Title: Anterior gradient protein 2 homolog (AGR2), Homo sapiens (entries 1 to 196 of 393)

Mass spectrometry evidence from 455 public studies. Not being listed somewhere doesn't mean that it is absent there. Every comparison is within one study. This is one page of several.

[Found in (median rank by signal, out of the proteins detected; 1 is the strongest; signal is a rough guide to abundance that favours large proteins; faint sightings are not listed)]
• KM12SM cells  #2 of 6700 (1 study)
• prostate cancer organoids  #5 of 7100 (1 study)
• MKN45 cells  #4 of 2400 (1 study)
• MFM223 and MDA-MB-231 cells  #9 of 6900 (1 study)
• transplanted colon organoids  #8 of 4700 (1 study)
• KM12C cells  #11 of 6800 (1 study)
• RERF-LC-KJ cells  #8 of 3300 (1 study)
• colon goblet cells  #12 of 6800 (1 study)
• rectal cancer  #10 of 4000 (1 study)
• OE19 cells  #10 of 3200 (1 study)
• MDA-MB-415 cells  #13 of 4000 (1 study)
• colorectal adenoma  #16 of 5200 (2 studies, 15 to 16)
• NUGC-4 cells  #12 of 2300 (1 study)
• intestinal organoid monolayers (Homo sapiens with microbial community)  #21 of 6300 (1 study)
• patient-derived tumoroids  #28 of 6600 (1 study)
• H460 cells  #26 of 3000 (1 study)
• SU.86.86 cells  #48 of 7900 (1 study)
• gastric cancer cell lines  #53 of 7500 (1 study)
• stem cell-derived islets  #45 of 4700 (1 study)
• duodenum  #26 of 1300 (2 studies, 25 to 27)
• SW1463 cells  #70 of 8600 (1 study)
• MKN cells  #36 of 2200 (1 study)
• maternal-fetal contact region  #27 of 1200 (1 study)
• pancreatic cancer cell lines  #49 of 3500 (1 study)
• distal colon  #33 of 1600 (1 study)
• jejunal enteroids  #69 of 6700 (1 study)
• bile duct  #44 of 2800 (2 studies, 25 to 64)
• colon mucosa  #52 of 3700 (4 studies, 30 to 94)
• endometrial organoids  #28 of 1100 (1 study)
• pancreatic tumor epithelium  #50 of 3200 (1 study)
• ileal surface epithelium  #29 of 1100 (1 study)
• esophagus  #71 of 5800 (3 studies, 15 to 140)
• LS180 cells  #100 of 11000 (1 study)
• colon  #64 of 4300 (9 studies, middle half 48 to 81)
• jejunal mucosa  #80 of 6400 (1 study)
• intestinal epithelial cell monolayers  #81 of 5500 (1 study)
• T47D cells  #76 of 4300 (8 studies, middle half 18 to 160)
• olfactory mucosa  #71 of 3300 (1 study)
• terminal ileum  #49 of 1500 (1 study)
• ileum  #75 of 3500 (1 study)
• proximal colon  #51 of 1600 (1 study)
• lung airway cells  #52 of 1500 (1 study)
• ABC-1 cells  #79 of 3300 (1 study)
• jejunal enterocytes  #110 of 6200 (1 study)
• colorectal cancer organoids  #96 of 4600 (4 studies, 31 to 140)
• air-liquid interface bronchial epithelial cultures (Homo sapiens with Rhinovirus C)  #62 of 1900 (1 study)
• intestine  #69 of 2400 (2 studies, 4 to 130)
• colorectal tumor  #91 of 4000 (5 studies, 23 to 130)
• honeycomb cyst airway  #90 of 3500 (1 study)
• EBC-1 cells  #120 of 5000 (2 studies, 86 to 150)
• enteroids  #140 of 6300 (1 study)
• upper respiratory tract swabs (Homo sapiens with Severe acute respiratory syndrome coronavirus 2)  #63 of 1200 (1 study)
• Calu-3 cells  #160 of 7400 (2 studies, 46 to 280)
• CFPAC-1 cells  #94 of 2200 (2 studies, 50 to 140)
• choroid plexus organoids  #160 of 6300 (1 study)
• pancreatic cancer cells  #160 of 6300 (1 study)
• A549 cells (Homo sapiens with Severe acute respiratory syndrome coronavirus 2)  #130 of 4100 (4 studies, 70 to 380)
• lung adenocarcinoma cells  #160 of 5600 (3 studies, 130 to 260)
• intestinal organoids  #73 of 1200 (2 studies, 54 to 92)
• colon organoids  #120 of 3300 (3 studies, 25 to 240)
• KM12L4a cells  #170 of 5600 (1 study)
• ascending colon  #110 of 2300 (1 study)
• HPAF-II cells  #140 of 3800 (2 studies, 74 to 220)
• KM12 cells  #180 of 5500 (2 studies, 1 to 350)
• liver metastasis  #210 of 7000 (1 study)
• alveolar type 2 epithelial cells  #130 of 2600 (1 study)
• small intestine epithelium  #77 of 890 (1 study)
• VCaP cells  #210 of 6300 (2 studies, 13 to 410)
• HT-29 cells  #230 of 6800 (5 studies, 51 to 1300)
• LS174T cells  #190 of 4700 (2 studies, 180 to 200)
• tear fluid and conjunctival cells  #93 of 1100 (1 study)
• Calu-3 cells (Homo sapiens with Severe acute respiratory syndrome coronavirus 2)  #250 of 7400 (4 studies, 23 to 1900)
• small airway  #150 of 2600 (1 study)
• Caco-2 cells (Homo sapiens with Severe acute respiratory syndrome coronavirus 2)  #210 of 5100 (4 studies, 69 to 770)
• 3D intestinal model  #97 of 1100 (1 study)
• 3D intestinal model (Homo sapiens with Entamoeba histolytica)  #110 of 1200 (1 study)
• BxPC-3 cells  #190 of 3300 (3 studies, 180 to 210)
• MCF7 cells  #220 of 4600 (33 studies, middle half 64 to 860)
• A549 cells (Homo sapiens with Influenza A virus)  #290 of 7100 (4 studies, 76 to 530)
• HPAC cells  #170 of 2400 (3 studies, 59 to 230)
• pancreatic duct-like organoids  #260 of 5200 (2 studies, 89 to 440)
• pancreatic tumor  #260 of 5100 (4 studies, 200 to 430)
• nasopharyngeal swab (Homo sapiens with Severe acute respiratory syndrome coronavirus 2)  #39 of 100 (1 study)
• prostate cancer cells  #260 of 4500 (4 studies, 170 to 840)
• HCCLM3 cells  #300 of 5800 (1 study)
• Caco-2 cells  #270 of 4500 (7 studies, 28 to 770)
• tear fluid  #190 of 2100 (8 studies, middle half 91 to 220)
• Huh-7 Lunet cells  #210 of 2700 (1 study)
• breast tumor  #240 of 3200 (7 studies, 21 to 590)
• ocular surface  #170 of 1600 (1 study)
• Huh7 cells (Homo sapiens with SARS coronavirus)  #360 of 6500 (1 study)
• DLD-1 cells  #280 of 3800 (9 studies, middle half 210 to 520)
• EGI-1 cells  #340 of 5800 (1 study)
• HCC1937 cells  #280 of 4100 (1 study)
• A549 cells (Homo sapiens with Influenza B virus)  #340 of 5300 (1 study)
• PC-3 cells  #370 of 5800 (10 studies, middle half 250 to 720)
• A549-ACE2 cells (Homo sapiens with Severe acute respiratory syndrome-related coronavirus)  #370 of 5700 (1 study)
• A549-ACE2 cells  #380 of 5700 (3 studies, 360 to 1800)
• H1944 cells  #260 of 2700 (1 study)
• A549 cells  #400 of 6200 (32 studies, middle half 130 to 800)
• nasal mucosa  #260 of 2400 (2 studies, 76 to 450)
• H441 cells  #480 of 7600 (3 studies, 130 to 480)
• Panc-1 cells  #410 of 5300 (9 studies, middle half 300 to 650)
• Huh1 cells  #440 of 5900 (2 studies, 150 to 730)
• NUGC cells  #290 of 2200 (1 study)
• thrombus  #300 of 2300 (1 study)
• metastatic pancreatic ductal adenocarcinoma tumor  #530 of 7000 (1 study)
• Capan-2 cells  #460 of 4900 (1 study)
• prostate  #330 of 2500 (5 studies, 8 to 1300)
• amnion  #320 of 2100 (1 study)
• nasal secretions  #260 of 1400 (1 study)
• urinary bladder  #480 of 4600 (1 study)
• A549-ACE2 cells (Homo sapiens with Severe acute respiratory syndrome coronavirus 2)  #540 of 5700 (3 studies, 380 to 1800)
• lung  #420 of 3400 (9 studies, middle half 320 to 840)
• PSN1 cells  #700 of 8900 (1 study)
• lung tumor  #510 of 4700 (5 studies, 100 to 1200)
• RT-112 cells  #390 of 2600 (2 studies, 140 to 640)
• BT-474 cells  #590 of 5800 (4 studies, 200 to 1100)
• bronchoalveolar lavage fluid (Homo sapiens with Severe acute respiratory syndrome coronavirus 2)  #210 of 720 (1 study)
• breast  #630 of 5900 (3 studies, 81 to 930)
• bronchoalveolar lavage fluid  #360 of 1900 (4 studies, 66 to 610)
• HCC827 cells  #560 of 4500 (2 studies, 370 to 750)
• semen  #300 of 1300 (2 studies, 230 to 360)
• A549 cells (Homo sapiens with Simian adenovirus Y25 with Severe acute respiratory syndrome coronavirus 2)  #690 of 6400 (1 study)
• Huh7 cells (Homo sapiens with MERS coronavirus)  #740 of 6900 (1 study)
• nasal epithelium ALI culture (Homo sapiens with Severe acute respiratory syndrome coronavirus 2)  #590 of 4300 (1 study)
• Huh7 cells (Homo sapiens with Poliovirus)  #380 of 1800 (1 study)
• MCF7 and T47D cells  #790 of 7400 (1 study)
• mammary epithelial and breast cancer cell lines  #610 of 4300 (1 study)
• nasal epithelium ALI culture  #620 of 4300 (1 study)
• Huh7 cells (Homo sapiens with Severe acute respiratory syndrome coronavirus 2)  #740 of 5900 (2 studies, 530 to 950)
• GP2d cells  #780 of 6200 (1 study)
• gastric tumor tissue  #390 of 1500 (1 study)
• prostate tumor orthograft (Homo sapiens with Mus musculus)  #550 of 3000 (1 study)
• Huh7 cells  #860 of 7100 (8 studies, middle half 620 to 1700)
• VL-17A cells  #810 of 6100 (1 study)
• sputum  #400 of 1400 (4 studies, 250 to 690)
• prostate tumor xenograft  #410 of 1500 (1 study)
• pancreatic stroma  #780 of 5300 (1 study)
• LS1034 cells  #960 of 7900 (1 study)
• urothelial tumoroids  #680 of 3800 (1 study)
• epithelium overlying fibroblastic foci  #550 of 2500 (1 study)
• urothelial tumor cells  #690 of 3700 (1 study)
• AsPC-1 cells  #640 of 3200 (2 studies, 310 to 980)
• low-grade serous ovarian carcinoma cell lines  #850 of 5500 (1 study)
• cultured cancer cells  #1100 of 8300 (1 study)
• organotypic epidermis  #980 of 6700 (1 study)
• A549 cells (Homo sapiens with Human adenovirus C serotype 5)  #950 of 5600 (1 study)
• iPSC-derived macrophages  #1100 of 7200 (2 studies)
• HBEC3-KT cells  #880 of 4600 (1 study)
• tumor  #1000 of 6200 (1 study)
• articular chondrocytes  #1100 of 7200 (1 study)
• PC-3 and PC-3M cells  #700 of 2600 (1 study)
• Huh7 cells (Homo sapiens with Dengue virus)  #590 of 1800 (1 study)
• A549-hACE2 cells  #1100 of 6700 (1 study)
• SK-BR-3 cells  #1100 of 5600 (3 studies, 360 to 2700)
• pancreatic ductal adenocarcinoma cells  #560 of 1400 (1 study)
• A549-hACE2 cells (Homo sapiens with Severe acute respiratory syndrome coronavirus 2)  #1200 of 6700 (1 study)
• lung alveoli  #620 of 1700 (1 study)
• lymph node  #680 of 2000 (1 study)
• pancreas  #1100 of 4500 (5 studies, 21 to 1400)
• ovarian carcinoma  #1000 of 4400 (1 study)
• thyroid gland  #1000 of 4100 (2 studies, 460 to 1600)
• exocrine pancreas  #1300 of 6700 (1 study)
• HepAD38 cells  #1100 of 4400 (1 study)
• HPNE cells  #1100 of 4900 (1 study)
• pancreatic β-like cell spheroids  #790 of 2400 (1 study)
• seminal vesicle  #710 of 1800 (1 study)
• bronchial epithelial cells  #1000 of 3700 (3 studies, 230 to 2100)
• TT cells  #1500 of 8100 (1 study)
• BT-20 cells  #1100 of 4000 (1 study)
• sperm  #1000 of 3300 (8 studies, middle half 560 to 1300)
• breast lobules  #540 of 900 (1 study)
• Ramos cells  #1500 of 6700 (2 studies, 1100 to 2000)
• bile  #840 of 2000 (2 studies, 520 to 1200)
• OE33 cells  #1300 of 4600 (2 studies, 150 to 2400)
• appendix  #850 of 2000 (1 study)
• embryo  #670 of 1200 (1 study)
• Burkitt lymphoma tumor  #1400 of 4900 (1 study)
• mammary xenograft tumor (Homo sapiens with Mus musculus)  #1800 of 8100 (1 study)
• 22Rv1 cells  #1500 of 5400 (4 studies, 21 to 2400)
• PANC-1 and stellate cell co-culture  #940 of 2200 (1 study)
• HSC-6 cells  #1100 of 3200 (1 study)
• SUIT-2 cells  #1000 of 2500 (1 study)
• ovarian tumor  #1800 of 7700 (2 studies, 310 to 3400)
• uterine fluid  #1100 of 2400 (1 study)
• Hs 766T cells  #1100 of 2700 (1 study)
• bronchial epithelial cells (Homo sapiens with Severe acute respiratory syndrome-related coronavirus)  #1600 of 5400 (1 study)
• Huh7 cells (Homo sapiens with Zika virus)  #940 of 1800 (1 study)
• HaCaT cells (Homo sapiens with Human alphaherpesvirus 1)  #1800 of 6600 (1 study)
• bronchial epithelial cells (Homo sapiens with Severe acute respiratory syndrome coronavirus 2)  #1700 of 5400 (1 study)
• urothelial cells (Homo sapiens with BK polyomavirus)  #2000 of 7500 (1 study)
• pancreatic islets  #1600 of 4700 (3 studies, 1200 to 2900)
• MDA-MB-231 cells  #1600 of 4400 (16 studies, middle half 860 to 3300)
• exocrine pancreas parenchyma  #1200 of 2500 (1 study)
• MDA-MB-468 cells  #1900 of 6700 (3 studies, 1400 to 2900)